TMCC1 Transmembrane and coiled-coil domains protein 1, Homo sapiens

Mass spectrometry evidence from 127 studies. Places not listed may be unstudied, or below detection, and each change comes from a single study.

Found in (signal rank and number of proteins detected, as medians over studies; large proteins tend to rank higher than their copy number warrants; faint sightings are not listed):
• CA1 region of hippocampus  rank 620 of 5300 (1 study)
• hippocampus  rank 1000 of 5300 (1 study)
• iPSC-derived neural cells  rank 2400 of 8300 (1 study)
• differentiated neurons  rank 1700 of 3200 (1 study)
• iPSC-derived dopaminergic neurons  rank 2800 of 8800 (1 study)
• BT-20 cells  rank 3000 of 8100 (1 study)
• intestinal epithelial cell monolayers  rank 2500 of 5500 (1 study)
• N/TERT-1 keratinocytes  rank 2900 of 6900 (1 study)
• prefrontal cortex  rank 3200 of 8500 (1 study)
• colon goblet cells  rank 3000 of 6800 (1 study)
• induced neurons  rank 3200 of 7600 (3 studies, 2300 to 4500)
• cerebral organoids  rank 3200 of 7800 (1 study)
• organotypic epidermis  rank 3100 of 6700 (1 study)
• SK-MEL-28 cells  rank 4100 of 11000 (1 study)
• germinal vesicle oocytes  rank 3100 of 6000 (1 study)
• iPSC-derived cortical neurons  rank 2700 of 4600 (1 study)
• cortical organoids  rank 2800 of 4900 (3 studies, 2500 to 3100)
• 22Rv1 cells  rank 3600 of 7300 (1 study)
• Calu-3 cells (Homo sapiens with Severe acute respiratory syndrome coronavirus 2)  rank 3600 of 7400 (1 study)
• neural progenitor cells  rank 3700 of 7500 (2 studies, 2700 to 4800)
• diffuse intrinsic pontine glioma cells  rank 2800 of 4100 (1 study)
• pancreas  rank 3500 of 6400 (1 study)
• KYSE-270 cells  rank 4000 of 8300 (1 study)
• iPSC-derived retinal pigment epithelium  rank 3900 of 7600 (1 study)
• HepG2 cells  rank 3600 of 6300 (4 studies, 1600 to 4600)
• colon organoids  rank 3900 of 7400 (1 study)
• iPSC-derived astrocytes (Homo sapiens with JC polyomavirus)  rank 4000 of 7600 (1 study)
• liver  rank 4000 of 7500 (2 studies, 3000 to 4900)
• 2-cell embryo  rank 3600 of 6100 (1 study)
• mesangial cells  rank 3800 of 6800 (1 study)
• A549-ACE2 cells (Homo sapiens with Severe acute respiratory syndrome coronavirus 2)  rank 3700 of 6300 (1 study)
• kidney tubular epithelial cells  rank 4400 of 9200 (1 study)
• A549-ACE2 cells  rank 3700 of 6300 (1 study)
• patient-derived tumoroids  rank 3800 of 6600 (1 study)
• VL-17A cells  rank 3600 of 6100 (1 study)
• differentiated neural progenitor cells  rank 3600 of 5900 (1 study)
• SU.86.86 cells  rank 4200 of 7900 (1 study)
• brain organoids (Homo sapiens with Oropouche virus)  rank 3400 of 5200 (1 study)
• intestinal organoid monolayers (Homo sapiens with microbial community)  rank 3700 of 6300 (1 study)
• PSN1 cells  rank 4400 of 8900 (1 study)
• induced hepatocytes  rank 3600 of 5900 (1 study)
• transplanted colon organoids  rank 3300 of 4700 (1 study)
• RC-K8 cells  rank 4200 of 7800 (1 study)
• MCF7 and T47D cells  rank 4200 of 7400 (1 study)
• neurons  rank 3800 of 5800 (1 study)
• iPSC-derived neurons  rank 4300 of 6900 (3 studies, 3100 to 4400)
• ARPE-19 cells  rank 4700 of 8300 (1 study)
• prostate cancer organoids  rank 4400 of 7100 (1 study)
• Mast97 cells  rank 4900 of 8700 (1 study)
• KCNR cells  rank 4900 of 8700 (1 study)
• iPSC-derived neuronal cells  rank 4600 of 7600 (1 study)
• valve interstitial cells  rank 4700 of 7600 (1 study)
• NCI-H1568 cells  rank 4500 of 7200 (1 study)
• MAST109 cells  rank 5100 of 8700 (1 study)
• Huh7 cells  rank 5300 of 9100 (2 studies, 4200 to 6300)
• Ramos cells  rank 4600 of 6800 (1 study)
• MDA-MB-468 cells  rank 5200 of 8800 (2 studies, 3600 to 6800)
• A673 cells  rank 4400 of 6300 (1 study)
• white matter  rank 4600 of 6900 (1 study)
• OCI-Ly1 cells  rank 5000 of 7900 (1 study)
• DAOY cells  rank 4700 of 7000 (1 study)
• HFFF2 cells  rank 4600 of 6700 (1 study)
• MCF7 cells  rank 5200 of 8300 (5 studies, 1000 to 5900)
• A549-hACE2 cells (Homo sapiens with Severe acute respiratory syndrome coronavirus 2)  rank 4700 of 6700 (1 study)
• MEL202 R625G-DEG cells  rank 5100 of 7900 (1 study)
• medulloblastoma  rank 5200 of 8200 (1 study)
• BE(2)-C cells  rank 4900 of 7400 (1 study)
• synovial membrane  rank 4800 of 7000 (1 study)
• medulloblastoma tumor  rank 5300 of 8300 (1 study)
• A549 cells (Homo sapiens with Influenza A virus)  rank 5500 of 8800 (2 studies, 5400 to 5600)
• retinal pigment epithelium  rank 4900 of 7100 (1 study)
• COR-L24 cells  rank 5400 of 8500 (1 study)
• SH-SY5Y cells  rank 5700 of 9000 (2 studies, 5200 to 6100)
• endothelial colony forming cells  rank 5400 of 8300 (1 study)
• glioblastoma cells  rank 5600 of 8700 (2 studies, 4400 to 6700)
• A549 cells  rank 5600 of 8700 (2 studies, 5500 to 5800)
• hippocampal graft (Homo sapiens with Mus musculus)  rank 5300 of 7600 (1 study)
• U2OS cells  rank 5700 of 8700 (3 studies, 5300 to 6900)
• TT cells  rank 5500 of 8100 (1 study)
• HFFF-TERT fibroblasts (Homo sapiens with Human betaherpesvirus 5)  rank 5400 of 7800 (1 study)
• 1321N1 cells  rank 6400 of 11000 (1 study)
• HT-1080 cells  rank 5700 of 8500 (2 studies, 5200 to 6200)
• induced pluripotent stem cells  rank 6200 of 9600 (1 study)
• embryoid bodies  rank 6200 of 9500 (1 study)
• iPSC-derived cardiomyocytes  rank 7100 of 11000 (1 study)
• HCT116 cells  rank 7000 of 11000 (1 study)
• HEK293 cells  rank 7400 of 11000 (1 study)

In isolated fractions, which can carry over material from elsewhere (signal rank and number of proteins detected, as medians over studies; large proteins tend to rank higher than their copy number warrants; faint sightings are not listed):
• HEK293T cells, REEP5-positive ER membrane vesicles  rank 900 of 3700 (1 study)

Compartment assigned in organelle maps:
• endoplasmic reticulum  liver, HEK293 cells, iNeurons, A549 cells

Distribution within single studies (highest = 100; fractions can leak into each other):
• thyroid cancer cells 100, bone cancer cell lines 81, stomach cancer cell lines 74, endometrium cancer cell lines 70, down to pleura cancer cell lines 27
• HCC70 cells 100, MCF7 cells 93, HCC1187 cells 84, HCC1569 cells 72, down to SK-BR-3 cells 43
• SUM185PE cells 100, HCC1937 cells 51, MDA-MB-453 cells 47, MDA-MB-468 cells 44, down to MDA-MB-231 cells 36
• COG-LL-355h cells 100, COG-LL-402h cells 75, COG-LL-356h cells 73, ALL-PO cells 71, down to MOLT-16 cells 44
• SU.86.86 cells 100, KYSE-270 cells 99, COR-L24 cells 51, TT cells 36
• fractions of HEK293T cells: REEP5-positive ER membrane vesicles 100, microsomes 13, whole 4
• fractions of HEK293T cells: SEC61b-positive ER membrane vesicles 100, microsomes 22, whole 11

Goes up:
• TGS1 knockdown vs control shRNA [human acute myeloid leukaemia cells]: 1.5× (n=3)
• day 43 vs day 0 of differentiation [human cerebral organoids derived from stem cells]: 1.4× (n=4)
• day 70 vs day 0 of differentiation [human cerebral organoids derived from stem cells]: 1.7× (n=4)
• day 120 vs day 0 of differentiation [human cerebral organoids derived from stem cells]: 1.5× (n=4)
• differentiated cells vs stem cells [differentiated epithelial cells of human colon organoids grown in vitro vs stem cells of human colon organoids grown in vitro]: 1.8× (n=3)
• 14 days of differentiation (PBS) vs undifferentiated [human neural stem cells differentiated in culture for 14 days vs human neural stem cells in culture]: 2.4× (n=3)
• 30 days of differentiation vs undifferentiated stem cells [human neocortex-derived neuroepithelial stem cell cultures]: 11× (n=3)
• 60 days of differentiation vs undifferentiated stem cells [human neocortex-derived neuroepithelial stem cell cultures]: 27× (n=3)
• 90 days of differentiation vs undifferentiated stem cells [human neocortex-derived neuroepithelial stem cell cultures]: 36× (n=3)
• 120 days of differentiation vs undifferentiated stem cells [human neocortex-derived neuroepithelial stem cell cultures]: 11× (n=2)
• embryoid body differentiation vs undifferentiated stem cells [embryoid bodies differentiated from human HS980 embryonic stem cells vs human HS980 embryonic stem cells]: 1.7× (n=3)
• ATP5F1B knockout vs wild type [human HEK293 cells]: quantified only in ATP5F1B KO (n=3)
• DFX (iron chelator) treatment vs untreated [human HepG2 cells]: 1.5× (n=3)
• narciclasine (24 h) vs DMSO [human HMC3 microglial cells]: 1.5× (n=3)
• Torin2 (24 h) vs DMSO [human HMC3 microglial cells]: 1.7× (n=3)
• PHD2 and GSTP1 double knockout vs control [human HT29 colorectal cancer cells]: 2.3× (n=3)
• induced hepatocytes vs iPSCs, both control [induced hepatocytes differentiated from human iPSCs in culture vs human induced pluripotent stem cells]: 1.9× (n=5)
• Ngn2-induced neurons (18 days) vs hiPSCs [human hiPSC-derived Ngn2-induced neurons vs human hiPSCs]: 16× (n=2)
• day 1 vs day 0 of neuronal differentiation [H9 human embryonic stem cells differentiating into induced neurons by NGN2 induction]: 1.5× (n=2)
• day 2 vs day 0 of neuronal differentiation [H9 human embryonic stem cells differentiating into induced neurons by NGN2 induction]: 1.9× (n=2)
• day 4 vs day 0 of neuronal differentiation [H9 human embryonic stem cells differentiating into induced neurons by NGN2 induction]: 2× (n=2)
• day 6 vs day 0 of neuronal differentiation [H9 human embryonic stem cells differentiating into induced neurons by NGN2 induction]: 2.2× (n=2); this study has 3 more such comparisons
• day 7 of neuronal induction vs undifferentiated iPSCs [human iPSC-derived cells carrying doxycycline-inducible NGN2, cultured feeder-free]: 3.3× (n=3)
• day 14 of neuronal induction vs undifferentiated iPSCs [human iPSC-derived cells carrying doxycycline-inducible NGN2, cultured feeder-free]: 4.3× (n=3)
• day 17 of differentiation vs day 0 [human induced pluripotent stem cells differentiated into keratinocytes in culture]: 2.3× (n=5)
• day 10 of neuronal differentiation vs undifferentiated iPSCs [human KOLF2.1J iPSCs differentiated into neurons in culture]: 2.3× (n=5)
• day 14 of neuronal differentiation vs undifferentiated iPSCs [human KOLF2.1J iPSCs differentiated into neurons in culture]: 3× (n=5)
• day 21 of neuronal differentiation vs undifferentiated iPSCs [human KOLF2.1J iPSCs differentiated into neurons in culture]: 3.8× (n=5)
• day 28 of neuronal differentiation vs undifferentiated iPSCs [human KOLF2.1J iPSCs differentiated into neurons in culture]: 3.2× (n=5)
• day 7 of differentiation vs day 0 iPSCs [human Ff-I01 iPSCs differentiated into hepatocyte-like cells in 2D culture]: 2× (n=3)
• day 9 of differentiation vs day 0 iPSCs [human Ff-I01 iPSCs differentiated into hepatocyte-like cells in 2D culture]: 1.9× (n=3)
• day 11 of differentiation vs day 0 iPSCs [human Ff-I01 iPSCs differentiated into hepatocyte-like cells in 2D culture]: 2.1× (n=3)
• day 13 of differentiation vs day 0 iPSCs [human Ff-I01 iPSCs differentiated into hepatocyte-like cells in 2D culture]: 2.4× (n=3); this study has 2 more such comparisons
• doxycycline-induced CDS2 knockout vs DMSO vehicle [human OMM2.5 uveal melanoma cells expressing Cas9 with a doxycycline-inducible CDS2 sgRNA]: 1.5× (n=3)
• ZNF217 knockout vs wild type [human RC-K8 lymphoma cell clones]: 1.7× (n=4)
• day 8 vs day 0 of neuronal induction, 2D culture [human ReNcell neural stem cells differentiated into neurons]: 2.3× (n=2)
• day 18 vs day 0 of neuronal induction, 2D culture [human ReNcell neural stem cells differentiated into neurons]: 2× (n=2)
• day 8 vs day 0 of neuronal induction, 3D culture [human ReNcell neural stem cells differentiated into neurons]: 1.4× (n=2)
• differentiation for 10 days vs undifferentiated, wild type [human SH-SY5Y neuroblastoma cells]: 2.2× (n=3)
• hypoxia vs normoxia, both at pH 6.4 [human SW1222 colorectal cancer cells]: 2.4× (n=3)
• acidic pH 6.4 vs pH 7.4, both in hypoxia [human SW1222 colorectal cancer cells]: 1.9× (n=3)
• reconditioning with whole blood vs decellularized [tissue-engineered human veins]: 1.4× (n=15)
• 100 mM ethanol for 48 h vs untreated [human VL-17A cells (HepG2 derivative overexpressing alcohol dehydrogenase and CYP2E1)]: 1.6× (n=5)

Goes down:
• Torin vs DMSO [cultured human cells (FamC set)]: 1.4× (n=4)
• MG132 vs DMSO in complete medium [human HEK293T cells]: 2.7× (n=4)
• SARS-CoV infection (24 h) vs mock [human Huh7 hepatoma cells]: 1.5× (n=3)
• iPSC 201B7 vs parental dermal fibroblasts [human induced pluripotent stem cells 201B7 vs human dermal fibroblasts HDF1388 in culture]: 1.7× (n=3)
• 10 µM TBBPA vs DMSO (8 days) [in vitro differentiated human SGBS adipocytes]: 1.8× (n=4)
• 10 µM TCBPA vs DMSO (8 days) [in vitro differentiated human SGBS adipocytes]: 1.6× (n=4)

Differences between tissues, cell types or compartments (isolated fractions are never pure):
• membrane/organelle fraction vs cytosol, resting cells [Homo sapiens CD4+ T cells]: 2.8× higher (n=3)

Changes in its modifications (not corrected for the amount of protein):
• S134 phosphorylation (O94876): DYRK1B-SFB overexpression (doxycycline, 36 h) vs DYRK1B control line [human RPE1 epithelial cells]: 1.4× higher (n=2)
• S134 phosphorylation (O94876): 8 days vs 0 min of differentiation [human pluripotent stem cells differentiating into cerebral organoids]: 1.6× higher (n=4)
• S382 phosphorylation (O94876): carboplatin vs untreated, control siRNA [human 59M ovarian cancer cells]: 2.5× higher (n=4)
• S382 phosphorylation (O94876): YBX1 shRNA knockdown vs non-targeting shRNA [human HEL erythroleukemia cells carrying JAK2 V617F]: 2.3× higher (n=4)
• S382 phosphorylation (O94876): activation for 6 h vs unstimulated [human Jurkat T cells]: 2.4× lower (n=3)
• S382 phosphorylation (O94876): LY2874455 (100 nM) vs FGF1 (100 ng/ml) [human RMS559 rhabdomyosarcoma cells (FGFR4 V550L)]: 33× lower (n=3)
• S382 phosphorylation (O94876): 2 µM rosiglitazone vs solvent control [differentiated human SGBS adipocytes at day 12]: quantified only in rosiglitazone (n=4)
• S382 phosphorylation (O94876): 4 days vs 0 min of differentiation [human pluripotent stem cells differentiating into cerebral organoids]: 1.6× higher (n=4)
• S382 phosphorylation (O94876): 8 days vs 0 min of differentiation [human pluripotent stem cells differentiating into cerebral organoids]: 1.7× higher (n=4)
• S414 phosphorylation (O94876): ZNF217 knockout vs wild type [human RC-K8 lymphoma cell clones]: 1.7× higher (n=4)